Title: Castellaniella sp. MT123 proteome at pH 5.5 versus pH 7.5 under denitrifying growth

Castellaniella sp. strain MT123 was grown anaerobically on lactate with nitrate as the electron acceptor, either at mildly acidic pH 5.5 or at pH 7.5. The strain was isolated from acidic, nitrate-polluted groundwater and keeps denitrifying at low pH. The two media also differ in buffer (MES for pH 5.5, MOPS for pH 7.5), because each buffer only works in its own pH range.

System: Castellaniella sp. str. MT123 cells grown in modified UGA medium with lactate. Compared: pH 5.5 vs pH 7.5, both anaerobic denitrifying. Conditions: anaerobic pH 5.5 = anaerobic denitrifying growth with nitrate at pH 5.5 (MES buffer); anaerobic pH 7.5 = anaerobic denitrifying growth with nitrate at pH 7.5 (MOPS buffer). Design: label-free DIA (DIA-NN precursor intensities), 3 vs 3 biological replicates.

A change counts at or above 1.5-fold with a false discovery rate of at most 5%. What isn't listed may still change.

Of 1561 proteins tested, 55 were higher and 143 lower in “anaerobic pH 5.5” than in “anaerobic pH 7.5”.

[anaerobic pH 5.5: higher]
  GFF2392 (D-amino acid dehydrogenase) | 43×, 3/3 agree
  GFF2564 (Dimethyl sulfoxide/trimethylamine N-oxide reductase) | 25×, 3/3 agree
  GFF102 (Ferric enterobactin receptor) | 24×, 3/3 agree
  GFF660 (Lipopolysaccharide export system ATP-binding protein LptB) | 18×, 3/3 agree
  GFF2561 (Copper-containing nitrite reductase) | 16×, 3/3 agree
  GFF664 (Glutarate-semialdehyde dehydrogenase DavD) | 10×, 3/3 agree
  GFF658 (Succinyl-CoA--L-malate CoA-transferase beta subunit) | 9.8×, 3/3 agree
  GFF657 (Hydroxymethylglutaryl-CoA lyase YngG) | 9.8×, 3/3 agree
  GFF659 (High-affinity branched-chain amino acid transport ATP-binding protein LivF) | 9.3×, 3/3 agree
  GFF103 (hypothetical protein) | 8.9×, 3/3 agree
  GFF1399 (2-hydroxy-3-oxopropionate reductase) | 7.4×, 3/3 agree
  GFF1596 (Ferrous iron permease EfeU) | 6.8×, 3/3 agree
  GFF663 (Alcohol dehydrogenase [acceptor]) | 6.4×, 3/3 agree
  GFF105 (Cytochrome b561) | 6.1×, 3/3 agree
  GFF767 (hypothetical protein) | 5.7×, 3/3 agree
  GFF2637 (Nitrate transporter) | 4.9×, 3/3 agree
  GFF2015 (hypothetical protein) | 3.9×, 3/3 agree
  GFF183 (Alcohol dehydrogenase cytochrome c subunit) | 3.9×, 3/3 agree
  GFF274 (NADPH-dependent 7-cyano-7-deazaguanine reductase) | 3.8×, 3/3 agree
  GFF2283 (2-octaprenylphenol hydroxylase) | 3.2×, 3/3 agree
  GFF885 (Ribosomal RNA small subunit methyltransferase B) | 3.1×, 3/3 agree
  GFF1785 (hypothetical protein) | 3×, 3/3 agree
  GFF2620 (putative cadmium-transporting ATPase) | 3×, 3/3 agree
  GFF371 (Catabolite control protein A) | 3×, 3/3 agree
  GFF2204 (Outer membrane protein P6) | 2.9×, 3/3 agree
  GFF2437 (putative S-adenosylmethionine-dependent methyltransferase/MSMEI 2290) | 2.8×, 3/3 agree
  GFF662 (Leu/Ile/Val-binding protein) | 2.7×, 3/3 agree
  GFF1841 (Methyl-accepting chemotaxis protein I) | 2.7×, 3/3 agree
  GFF2777 (Inner membrane transport protein YajR) | 2.6×, 3/3 agree
  GFF2470 (Cyanophycin synthetase) | 2.5×, 3/3 agree
  GFF184 (Thiosulfate dehydrogenase) | 2.4×, 3/3 agree
  GFF1594 (34 kDa membrane antigen) | 2.4×, 3/3 agree
  GFF1301 (Putative mycofactocin system creatinine amidohydrolase family protein MftE) | 2.4×, 3/3 agree
  GFF850 (Glutamyl-tRNA reductase) | 2.3×, 3/3 agree
  GFF1987 (3-hydroxylaminophenol mutase) | 2.2×, 3/3 agree
  GFF715 (Methyl-accepting chemotaxis protein III) | 2.2×, 3/3 agree
  GFF2427 (Teichoic acids export ATP-binding protein TagH) | 2.1×, 3/3 agree
  GFF2937 (Ferredoxin-dependent glutamate synthase 1) | 2.1×, 3/3 agree
  GFF2469 (Cyanophycin synthetase) | 2×, 3/3 agree
  GFF2936 (Glutamate synthase) | 2×, 3/3 agree
  GFF2509 (Copper-containing nitrite reductase) | 2×, 3/3 agree
  GFF11 (Methyl-accepting chemotaxis protein IV) | 1.8×, 3/3 agree
  GFF2070 (Exodeoxyribonuclease III) | 1.8×, 3/3 agree
  GFF250 (tRNA-specific 2-thiouridylase MnmA) | 1.8×, 3/3 agree
  GFF264 (Cbb3-type cytochrome c oxidase subunit CcoN1) | 1.8×, 3/3 agree
  GFF1557 (Cell division protein ZapE) | 1.8×, 3/3 agree
  GFF1554 (2-oxoglutarate dehydrogenase E1 component) | 1.7×, 3/3 agree
  GFF1300 (hypothetical protein) | 1.7×, 3/3 agree
  GFF1555 (Dihydrolipoyllysine-residue succinyltransferase component of 2-oxoglutarate dehydrogenase complex) | 1.6×, 3/3 agree
  GFF261 (Cbb3-type cytochrome c oxidase subunit CcoP) | 1.6×, 3/3 agree
  GFF221 (L-methionine gamma-lyase) | 1.6×, 3/3 agree
  GFF2291 (Anthranilate synthase component 2) | 1.6×, 3/3 agree
  GFF255 (Phospho-2-dehydro-3-deoxyheptonate aldolase, Phe-sensitive) | 1.6×, 3/3 agree
  GFF260 (Putative electron transport protein YccM) | 1.5×, 3/3 agree
  GFF2827 (tRNA uridine 5-carboxymethylaminomethyl modification enzyme MnmG) | 1.5×, 3/3 agree

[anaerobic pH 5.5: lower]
  GFF946 (hypothetical protein) | 51×, 2/2 agree
  GFF1450 (Long-chain-fatty-acid--CoA ligase) | 39×, 2/2 agree
  GFF150 (Anaerobic ribonucleoside-triphosphate reductase) | 28×, 3/3 agree
  GFF943 (hypothetical protein) | 21×, 3/3 agree
  GFF2125 (Leu/Ile/Val-binding protein) | 16×, 2/2 agree
  GFF2847 (Acetolactate synthase large subunit) | 12×, 3/3 agree
  GFF2843 (4-sulfomuconolactone hydrolase) | 12×, 3/3 agree
  GFF2547 (Soluble lytic murein transglycosylase) | 12×, 3/3 agree
  GFF2127 (Protocatechuate 4,5-dioxygenase beta chain) | 12×, 3/3 agree
  GFF1948 (Leucine-, isoleucine-, valine-, threonine-, and alanine-binding protein) | 11×, 3/3 agree
  GFF2684 (Aldehyde dehydrogenase PuuC) | 11×, 2/2 agree
  GFF945 (hypothetical protein) | 9.9×, 3/3 agree
  GFF1274 (CRISPR-associated protein Csy2) | 8.5×, 3/3 agree
  GFF581 (High-affinity branched-chain amino acid transport ATP-binding protein LivF) | 8×, 3/3 agree
  GFF499 (Arginine-binding extracellular protein ArtP) | 7.7×, 3/3 agree
  GFF2126 (4-carboxy-2-hydroxymuconate-6-semialdehyde dehydrogenase) | 7.5×, 2/2 agree
  GFF2267 (NAD(P) transhydrogenase subunit beta) | 7.3×, 3/3 agree
  GFF521 (Protein YceI) | 6.9×, 3/3 agree
  GFF125 (sn-glycerol-3-phosphate-binding periplasmic protein UgpB) | 6.9×, 3/3 agree
  GFF580 (Daunorubicin/doxorubicin resistance ATP-binding protein DrrA) | 6.8×, 2/2 agree
  GFF2864 (Putative aldehyde dehydrogenase AldA) | 6.8×, 3/3 agree
  GFF1505 (hypothetical protein) | 6.4×, 3/3 agree
  GFF1269 (CRISPR-associated endonuclease Cas1) | 6.2×, 3/3 agree
  GFF41 (Methyl-accepting chemotaxis protein II) | 6.2×, 3/3 agree
  GFF2685 (Solute-binding protein) | 6.1×, 3/3 agree
  GFF1637 (Acyl-CoA dehydrogenase) | 5.9×, 2/2 agree
  GFF1391 (Glycine betaine/proline betaine transport system ATP-binding protein ProV) | 5.8×, 2/2 agree
  GFF847 (hypothetical protein) | 5.6×, 3/3 agree
  GFF1842 (C4-dicarboxylate-binding periplasmic protein DctP) | 5.5×, 3/3 agree
  GFF1635 (3-hydroxyisobutyrate dehydrogenase) | 5.4×, 2/2 agree
  GFF2265 (NAD(P) transhydrogenase subunit alpha part 1) | 5.4×, 3/3 agree
  GFF614 (L-cystine-binding protein FliY) | 5.2×, 3/3 agree
  GFF1410 (Putative quercetin 2,3-dioxygenase) | 5×, 3/3 agree
  GFF2121 (High-affinity branched-chain amino acid transport ATP-binding protein LivF) | 4.8×, 2/2 agree
  GFF947 (hypothetical protein) | 4.8×, 3/3 agree
  GFF1276 (CRISPR-associated endonuclease Cas6f/Csy4) | 4.6×, 3/3 agree
  GFF597 (hypothetical protein) | 4.6×, 2/2 agree
  GFF2289 (Putative L-lactate dehydrogenase operon regulatory protein) | 4.4×, 3/3 agree
  GFF1949 (3-hydroxybenzoate 4-monooxygenase) | 4.3×, 3/3 agree
  GFF2130 (4-hydroxy-4-methyl-2-oxoglutarate aldolase/4-carboxy-4-hydroxy-2-oxoadipate aldolase) | 4.2×, 2/2 agree
  GFF2844 (Shikimate dehydrogenase (NADP(+))) | 4.1×, 3/3 agree
  GFF582 (hypothetical protein) | 4.1×, 3/3 agree
  GFF1970 (Leucine-, isoleucine-, valine-, threonine-, and alanine-binding protein) | 4×, 3/3 agree
  GFF1600 (Ribonucleoside-diphosphate reductase 1 subunit beta) | 3.9×, 3/3 agree
  GFF2339 (Riboflavin biosynthesis protein RibD) | 3.9×, 3/3 agree
  GFF1389 (Glycine betaine/proline betaine-binding periplasmic protein) | 3.8×, 3/3 agree
  GFF613 (Glutamine transport ATP-binding protein GlnQ) | 3.7×, 3/3 agree
  GFF2231 (ATP-dependent zinc metalloprotease FtsH) | 3.7×, 3/3 agree
  GFF1752 (Putative acetyltransferase) | 3.7×, 2/2 agree
  GFF1275 (CRISPR-associated protein Csy3) | 3.3×, 3/3 agree
  GFF1895 (Cold shock-like protein CspD) | 3.2×, 3/3 agree
  GFF2962 (hypothetical protein) | 3.2×, 3/3 agree
  GFF340 (hypothetical protein) | 3×, 3/3 agree
  GFF1982 (Iron uptake protein A1) | 3×, 3/3 agree
  GFF2709 (Hydroxyacylglutathione hydrolase) | 3×, 3/3 agree
  GFF936 (hypothetical protein) | 3×, 3/3 agree
  GFF2679 (C4-dicarboxylate-binding periplasmic protein DctP) | 3×, 3/3 agree
  GFF1599 (Ribonucleoside-diphosphate reductase 1 subunit alpha) | 2.9×, 3/3 agree
  GFF590 (Leu/Ile/Val-binding protein) | 2.8×, 3/3 agree
  GFF1592 (Acetoacetyl-CoA reductase) | 2.8×, 3/3 agree
  GFF2551 (ATP-dependent RNA helicase RhlE) | 2.7×, 3/3 agree
  GFF926 (Glutamate/aspartate import solute-binding protein) | 2.7×, 3/3 agree
  GFF1747 (Flagellin) | 2.7×, 3/3 agree
  GFF2825 (Methionine aminotransferase) | 2.5×, 3/3 agree
  GFF1598 (Alpha-ketoglutaric semialdehyde dehydrogenase) | 2.5×, 3/3 agree
  GFF1972 (sn-glycerol-3-phosphate-binding periplasmic protein UgpB) | 2.5×, 3/3 agree
  GFF1889 (Bifunctional protein PutA) | 2.5×, 3/3 agree
  GFF2945 (putative D,D-dipeptide-binding periplasmic protein DdpA) | 2.4×, 3/3 agree
  GFF2134 (hypothetical protein) | 2.4×, 3/3 agree
  GFF2794 (L-cystine-binding protein FliY) | 2.4×, 3/3 agree
  GFF542 (Methylmalonate-semialdehyde dehydrogenase [acylating]) | 2.4×, 3/3 agree
  GFF1281 (ABC transporter arginine-binding protein 1) | 2.3×, 3/3 agree
  GFF408 (Putative short-chain type dehydrogenase/reductase) | 2.3×, 3/3 agree
  GFF949 (Vitamin B12 transporter BtuB) | 2.3×, 3/3 agree
  GFF2264 (L-methionine gamma-lyase) | 2.3×, 3/3 agree
  GFF2368 (UDP-N-acetylmuramate--L-alanyl-gamma-D-glutamyl-m eso-2,6-diaminoheptandioate ligase) | 2.3×, 3/3 agree
  GFF2409 (4,5-DOPA dioxygenase extradiol) | 2.2×, 3/3 agree
  GFF1411 (NAD(P)H-dependent FMN reductase) | 2.2×, 3/3 agree
  GFF339 (Chromate reductase) | 2.2×, 3/3 agree
  GFF2538 (Glutathione-binding protein GsiB) | 2.2×, 3/3 agree
  GFF1005 (Alkanal monooxygenase alpha chain) | 2.2×, 3/3 agree
  GFF1232 (hypothetical protein) | 2.2×, 3/3 agree
  GFF2496 (2,3,4,5-tetrahydropyridine-2,6-dicarboxylate N-acetyltransferase) | 2.1×, 3/3 agree
  GFF1976 (Leucine-, isoleucine-, valine-, threonine-, and alanine-binding protein) | 2.1×, 3/3 agree
  GFF1273 (CRISPR-associated protein Csy1) | 2.1×, 3/3 agree
  GFF2859 (Solute-binding protein) | 2×, 3/3 agree
  GFF2566 (D-serine dehydratase) | 2×, 3/3 agree
  GFF299 (Histone deacetylase-like amidohydrolase) | 2×, 3/3 agree
  GFF1967 (Lipopolysaccharide export system ATP-binding protein LptB) | 2×, 3/3 agree
  GFF1905 (putative oxidoreductase) | 2×, 3/3 agree
  GFF927 (putative glutamine ABC transporter permease protein GlnM) | 2×, 3/3 agree
  GFF1501 (Sulfide-quinone reductase) | 1.9×, 2/2 agree
  GFF238 (Glyoxylate/hydroxypyruvate reductase A) | 1.9×, 3/3 agree
  GFF2596 (2,5-diketo-D-gluconic acid reductase A) | 1.9×, 3/3 agree
  GFF295 (Alkyl hydroperoxide reductase subunit C) | 1.9×, 3/3 agree
  GFF1150 (Phosphate-binding protein PstS) | 1.9×, 3/3 agree
  GFF2984 (Catalase) | 1.9×, 3/3 agree
  GFF2338 (Riboflavin synthase) | 1.9×, 3/3 agree
  GFF1904 (Adenylate kinase) | 1.9×, 3/3 agree
  GFF1696 (Beta-barrel assembly-enhancing protease) | 1.9×, 3/3 agree
  GFF2594 (Aconitate hydratase A) | 1.9×, 3/3 agree
  GFF1883 (Leu/Ile/Val-binding protein) | 1.8×, 3/3 agree
  GFF468 (CinA-like protein) | 1.8×, 3/3 agree
  GFF1675 (Dihydrolipoyl dehydrogenase) | 1.8×, 3/3 agree
  GFF1130 (hypothetical protein) | 1.8×, 3/3 agree
  GFF1964 (Glycerate dehydrogenase) | 1.8×, 3/3 agree
  GFF792 (Glutamine-binding periplasmic protein) | 1.8×, 3/3 agree
  GFF683 (Putative universal stress protein) | 1.8×, 3/3 agree
  GFF2351 (Alpha-keto acid-binding periplasmic protein TakP) | 1.8×, 3/3 agree
  GFF2883 (hypothetical protein) | 1.8×, 3/3 agree
  GFF1796 (Beta-ketothiolase BktB) | 1.8×, 3/3 agree
  GFF1593 (hypothetical protein) | 1.8×, 3/3 agree
  GFF2342 (hypothetical protein) | 1.7×, 3/3 agree
  GFF842 (Aryl-alcohol dehydrogenase) | 1.7×, 3/3 agree
  GFF2318 (putative enoyl-CoA hydratase echA8) | 1.7×, 3/3 agree
  GFF2097 (Long-chain-fatty-acid--CoA ligase) | 1.7×, 3/3 agree
  GFF554 (Periplasmic serine endoprotease DegP) | 1.7×, 3/3 agree
  GFF1066 (Hercynine oxygenase) | 1.7×, 3/3 agree
  GFF2281 (hypothetical protein) | 1.7×, 3/3 agree
  GFF2858 (3-dehydroquinate dehydratase) | 1.6×, 3/3 agree
  GFF2707 (Acyl-CoA dehydrogenase) | 1.6×, 3/3 agree
  GFF1446 (D-beta-hydroxybutyrate dehydrogenase) | 1.6×, 3/3 agree
  GFF2288 (L-lactate dehydrogenase) | 1.6×, 3/3 agree
  GFF2942 (3-ketoacyl-CoA thiolase) | 1.6×, 3/3 agree
  GFF3030 (Phosphate-specific transport system accessory protein PhoU) | 1.6×, 3/3 agree
  GFF1426 (Putative peroxiredoxin bcp) | 1.6×, 3/3 agree
  GFF1340 (Bifunctional protein PaaZ) | 1.6×, 3/3 agree
  GFF2179 (Quinone oxidoreductase 1) | 1.6×, 3/3 agree
  GFF2965 (ATP-dependent RNA helicase DbpA) | 1.6×, 3/3 agree
  GFF2290 (L-lactate permease) | 1.6×, 3/3 agree
  GFF1202 (hypothetical protein) | 1.6×, 3/3 agree
  GFF1625 (Sulfate-binding protein) | 1.5×, 3/3 agree
  GFF2963 (putative type I restriction enzymeP M protein) | 1.5×, 3/3 agree
  GFF2941 (putative 3-hydroxyacyl-CoA dehydrogenase) | 1.5×, 3/3 agree
  GFF2732 (Bacterioferritin) | 1.5×, 3/3 agree
  GFF862 (Thioredoxin-dependent 5'-adenylylsulfate reductase) | 1.5×, 3/3 agree

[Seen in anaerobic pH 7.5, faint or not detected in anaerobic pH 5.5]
  GFF2646 (L-cystine-binding protein FliY) | 3/3 replicates
  GFF2841 (Inosose isomerase) | 3/3 replicates
  GFF1561 (Spermidine/putrescine-binding periplasmic protein) | 3/3 replicates
  GFF944 (hypothetical protein) | 3/3 replicates
  GFF152 (7-carboxy-7-deazaguanine synthase) | 3/3 replicates
  GFF2111 (hypothetical protein) | 3/3 replicates
  GFF174 (Serine hydroxymethyltransferase) | 3/3 replicates

Several branched-chain amino acid binding proteins, a branched-chain amino acid transport ATPase and the acetolactate synthase large subunit, which starts branched-chain amino acid synthesis, are lower at pH 5.5. Raised proteins include a neighbouring gene block (GFF657 to GFF664) with a branched-chain amino acid transporter ATPase, an HMG-CoA lyase and glutarate-semialdehyde dehydrogenase, as well as a copper-containing nitrite reductase. Because the buffer changes together with pH, some differences could reflect MES versus MOPS rather than acidity alone.